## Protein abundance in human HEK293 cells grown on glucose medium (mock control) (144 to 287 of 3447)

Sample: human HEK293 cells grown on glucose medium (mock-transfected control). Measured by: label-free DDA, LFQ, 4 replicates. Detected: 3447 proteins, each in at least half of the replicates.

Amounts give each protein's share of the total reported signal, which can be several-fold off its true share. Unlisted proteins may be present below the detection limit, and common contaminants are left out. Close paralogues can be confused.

Myosin-10 (MYH10) [P35580]; 1500 ppm
Large ribosomal subunit protein eL27 (RPL27) [P61353]; 1500 ppm
Phosphatidylethanolamine-binding protein 1 (PEBP1) [P30086]; 1400 ppm
SERPINE1 mRNA-binding protein 1 (SERBP1) [Q8NC51]; 1400 ppm
Heat shock protein 75 kDa, mitochondrial (TRAP1) [Q12931]; 1400 ppm
High mobility group protein B1 (HMGB1/HMGB1P1) [P09429]; 1400 ppm
Parkinson disease protein 7 (PARK7) [Q99497]; 1400 ppm
Small ribosomal subunit protein eS6 (RPS6) [P62753]; 1400 ppm
Heterogeneous nuclear ribonucleoprotein R (HNRNPR) [O43390]; 1400 ppm
Probable ATP-dependent RNA helicase DDX17 (DDX17) [Q92841]; 1400 ppm
Sodium/potassium-transporting ATPase subunit alpha-1 (ATP1A1) [P05023]; 1400 ppm
Inorganic pyrophosphatase (PPA1) [Q15181]; 1400 ppm
Small ribosomal subunit protein uS10 (RPS20) [P60866]; 1300 ppm
Nuclear migration protein nudC (NUDC) [Q9Y266]; 1300 ppm
U5 small nuclear ribonucleoprotein 200 kDa helicase (SNRNP200) [O75643]; 1300 ppm
Large ribosomal subunit protein eL20 (RPL18A) [Q02543]; 1300 ppm
Far upstream element-binding protein 2 (KHSRP) [Q92945]; 1300 ppm
Small ribosomal subunit protein uS7 (RPS5) [P46782]; 1300 ppm
Small ribosomal subunit protein uS11 (RPS14) [P62263]; 1300 ppm
Neutral alpha-glucosidase AB (GANAB) [Q14697]; 1300 ppm
Protein disulfide-isomerase A4 (PDIA4) [P13667]; 1300 ppm
Threonine--tRNA ligase 1, cytoplasmic (TARS1) [P26639]; 1300 ppm
Small ribosomal subunit protein eS7 (RPS7) [P62081]; 1300 ppm
Serine/threonine-protein phosphatase 2A 65 kDa regulatory subunit A alpha isoform (PPP2R1A) [P30153]; 1300 ppm
Large ribosomal subunit protein uL23 (RPL23A) [P62750]; 1300 ppm
Cullin-associated NEDD8-dissociated protein 1 (CAND1) [Q86VP6]; 1300 ppm
Ras GTPase-activating protein-binding protein 1 (G3BP1) [Q13283]; 1300 ppm
Leucine-rich PPR motif-containing protein, mitochondrial (LRPPRC) [P42704]; 1300 ppm
Large ribosomal subunit protein P2 (RPLP2) [P05387]; 1300 ppm
Protein arginine N-methyltransferase 1 (PRMT1) [Q99873]; 1300 ppm
Bifunctional phosphoribosylaminoimidazole carboxylase/phosphoribosylaminoimidazole succinocarboxamide synthetase (PAICS) [P22234]; 1300 ppm
Large ribosomal subunit protein uL24 (RPL26) [P61254]; 1200 ppm
Large ribosomal subunit protein uL11 (RPL12) [P30050]; 1200 ppm
Large ribosomal subunit protein uL22 (RPL17) [P18621]; 1200 ppm
Proliferating cell nuclear antigen (PCNA) [P12004]; 1200 ppm
Large ribosomal subunit protein eL14 (RPL14) [P50914]; 1200 ppm
Small ribosomal subunit protein uS2 (RPSA) [P08865]; 1200 ppm
Plastin-3 (PLS3) [P13797]; 1200 ppm
Importin-5 (IPO5) [O00410]; 1200 ppm
Protein SET (SET/SETSIP) [Q01105]; 1200 ppm
Inosine-5'-monophosphate dehydrogenase 2 (IMPDH2) [P12268]; 1200 ppm
Small ribosomal subunit protein eS12 (RPS12) [P25398]; 1200 ppm
Transgelin-2 (TAGLN2) [P37802]; 1200 ppm
Peroxiredoxin-2 (PRDX2) [P32119]; 1200 ppm
6-phosphogluconate dehydrogenase, decarboxylating (PGD) [P52209]; 1100 ppm
Non-selective voltage-gated ion channel VDAC1 (VDAC1) [P21796]; 1100 ppm
Staphylococcal nuclease domain-containing protein 1 (SND1) [Q7KZF4]; 1100 ppm
Y-box-binding protein 1 (YBX1) [P67809]; 1100 ppm
Prohibitin 1 (PHB1) [P35232]; 1100 ppm
Bifunctional purine biosynthesis protein ATIC (ATIC) [P31939]; 1100 ppm
Nucleoside diphosphate kinase A (NME1) [P15531]; 1100 ppm
Macrophage migration inhibitory factor (MIF) [P14174]; 1100 ppm
RNA-binding motif protein, X chromosome (RBMX) [P38159]; 1100 ppm
Ezrin (EZR) [P15311]; 1100 ppm
Poly(rC)-binding protein 2 (PCBP2) [Q15366]; 1100 ppm
Delta-1-pyrroline-5-carboxylate synthase (ALDH18A1) [P54886]; 1100 ppm
Protein RCC2 (RCC2) [Q9P258]; 1100 ppm
Nuclear autoantigenic sperm protein (NASP) [P49321]; 1100 ppm
Large ribosomal subunit protein eL21 (RPL21) [P46778]; 1100 ppm
Histone-binding protein RBBP7 (RBBP7) [Q16576]; 1100 ppm
Citrate synthase, mitochondrial (CS) [O75390]; 1100 ppm
Elongation factor 1-delta (EEF1D) [P29692]; 1000 ppm
Proliferation marker protein Ki-67 (MKI67) [P46013]; 1000 ppm
Core histone macro-H2A.1 (MACROH2A1) [O75367]; 1000 ppm
Stalled ribosome sensor GCN1 (GCN1) [Q92616]; 1000 ppm
Myb-binding protein 1A (MYBBP1A) [Q9BQG0]; 1000 ppm
Small ribosomal subunit protein uS15 (RPS13) [P62277]; 1000 ppm
Prostaglandin E synthase 3 (PTGES3) [Q15185]; 1000 ppm
Splicing factor 3B subunit 3 (SF3B3) [Q15393]; 1000 ppm
FACT complex subunit SPT16 (SUPT16H) [Q9Y5B9]; 1000 ppm
Valine--tRNA ligase (VARS1) [P26640]; 1000 ppm
Vinculin (VCL) [P18206]; 1000 ppm
Leukotriene A-4 hydrolase (LTA4H) [P09960]; 1000 ppm
Tyrosine--tRNA ligase, cytoplasmic (YARS1) [P54577]; 1000 ppm
Small ribosomal subunit protein eS17 (RPS17) [P08708]; 1000 ppm
Glucosidase 2 subunit beta (PRKCSH) [P14314]; 990 ppm
Large ribosomal subunit protein eL32 (RPL32) [P62910]; 990 ppm
DNA damage-binding protein 1 (DDB1) [Q16531]; 990 ppm
Large ribosomal subunit protein uL16 (RPL10/RPL10L) [P27635]; 990 ppm
Actin, alpha cardiac muscle 1 (ACTC1/ACTG2/ACTA2/…) [P68032]; 980 ppm
Large ribosomal subunit protein eL18 (RPL18) [Q07020]; 980 ppm
Lactoylglutathione lyase (GLO1) [Q04760]; 980 ppm
Lupus La protein (SSB) [P05455]; 980 ppm
116 kDa U5 small nuclear ribonucleoprotein component (EFTUD2) [Q15029]; 980 ppm
Peptidyl-prolyl cis-trans isomerase B (PPIB) [P23284]; 970 ppm
Large ribosomal subunit protein uL15 (RPL27A) [P46776]; 970 ppm
Spectrin alpha chain, non-erythrocytic 1 (SPTAN1) [Q13813]; 960 ppm
ELAV-like protein 1 (ELAVL1) [Q15717]; 960 ppm
Complement component 1 Q subcomponent-binding protein, mitochondrial (C1QBP) [Q07021]; 960 ppm
Adenosine 5'-monophosphoramidase HINT1 (HINT1) [P49773]; 950 ppm
Keratin, type II cytoskeletal 8 (KRT8) [P05787]; 950 ppm
Eukaryotic translation initiation factor 3 subunit B (EIF3B) [P55884]; 940 ppm
Serine/arginine-rich splicing factor 3 (SRSF3) [P84103]; 930 ppm
Ornithine aminotransferase, mitochondrial (OAT) [P04181]; 930 ppm
Non-selective voltage-gated ion channel VDAC2 (VDAC2) [P45880]; 930 ppm
Large ribosomal subunit protein eL13 (RPL13) [P26373]; 930 ppm
rRNA 2'-O-methyltransferase fibrillarin (FBL) [P22087]; 930 ppm
Calcyclin-binding protein (CACYBP) [Q9HB71]; 920 ppm
Heterogeneous nuclear ribonucleoprotein Q (SYNCRIP) [O60506]; 920 ppm
Leucine--tRNA ligase, cytoplasmic (LARS1) [Q9P2J5]; 920 ppm
Eukaryotic initiation factor 4A-III (EIF4A3) [P38919]; 910 ppm
Thioredoxin (TXN) [P10599]; 900 ppm
Large ribosomal subunit protein uL5 (RPL11) [P62913]; 900 ppm
Programmed cell death protein 5 (PDCD5) [O14737]; 900 ppm
Small ribosomal subunit protein eS25 (RPS25) [P62851]; 900 ppm
Aspartate--tRNA ligase, cytoplasmic (DARS1) [P14868]; 890 ppm
Poly(U)-binding-splicing factor PUF60 (PUF60) [Q9UHX1]; 880 ppm
Phosphoribosylformylglycinamidine synthase (PFAS) [O15067]; 880 ppm
Large ribosomal subunit protein eL19 (RPL19) [P84098]; 880 ppm
Thioredoxin-dependent peroxide reductase, mitochondrial (PRDX3) [P30048]; 880 ppm
Insulin-like growth factor 2 mRNA-binding protein 1 (IGF2BP1) [Q9NZI8]; 870 ppm
Interleukin enhancer-binding factor 2 (ILF2) [Q12905]; 870 ppm
RuvB-like 2 (RUVBL2) [Q9Y230]; 870 ppm
Splicing factor 3B subunit 1 (SF3B1) [O75533]; 860 ppm
Spectrin beta chain, non-erythrocytic 1 (SPTBN1) [Q01082]; 860 ppm
Eukaryotic translation initiation factor 3 subunit I (EIF3I) [Q13347]; 850 ppm
Ribosomal L1 domain-containing protein 1 (RSL1D1) [O76021]; 850 ppm
FACT complex subunit SSRP1 (SSRP1) [Q08945]; 840 ppm
Large ribosomal subunit protein eL24 (RPL24) [P83731]; 830 ppm
Bcl-2-associated transcription factor 1 (BCLAF1) [Q9NYF8]; 830 ppm
10 kDa heat shock protein, mitochondrial (HSPE1) [P61604]; 830 ppm
RNA cytosine C(5)-methyltransferase NSUN2 (NSUN2) [Q08J23]; 820 ppm
Serine/threonine-protein phosphatase PP1-alpha catalytic subunit (PPP1CA) [P62136]; 820 ppm
Large ribosomal subunit protein eL30 (RPL30) [P62888]; 820 ppm
Isoleucine--tRNA ligase, cytoplasmic (IARS1) [P41252]; 820 ppm
Talin-1 (TLN1) [Q9Y490]; 810 ppm
Large ribosomal subunit protein uL14 (RPL23) [P62829]; 810 ppm
Serine/arginine-rich splicing factor 1 (SRSF1) [Q07955]; 800 ppm
SUMO-activating enzyme subunit 2 (UBA2) [Q9UBT2]; 800 ppm
RuvB-like 1 (RUVBL1) [Q9Y265]; 800 ppm
Hypoxanthine-guanine phosphoribosyltransferase (HPRT1) [P00492]; 790 ppm
Large ribosomal subunit protein uL13 (RPL13A) [P40429]; 790 ppm
Stathmin (STMN1) [P16949]; 790 ppm
DNA replication licensing factor MCM4 (MCM4) [P33991]; 790 ppm
Peroxiredoxin-4 (PRDX4) [Q13162]; 780 ppm
Eukaryotic translation initiation factor 3 subunit C (EIF3C/EIF3CL) [Q99613]; 780 ppm
Heat shock protein 105 kDa (HSPH1) [Q92598]; 770 ppm
Small ribosomal subunit protein uS8 (RPS15A) [P62244]; 770 ppm
Arginine--tRNA ligase, cytoplasmic (RARS1) [P54136]; 770 ppm
DNA topoisomerase 1 (TOP1) [P11387]; 760 ppm
ATP-dependent RNA helicase DDX1 (DDX1) [Q92499]; 760 ppm
DNA repair nuclease/redox regulator APEX1 (APEX1) [P27695]; 760 ppm
Adenylyl cyclase-associated protein 1 (CAP1) [Q01518]; 760 ppm
Splicing factor 3A subunit 1 (SF3A1) [Q15459]; 760 ppm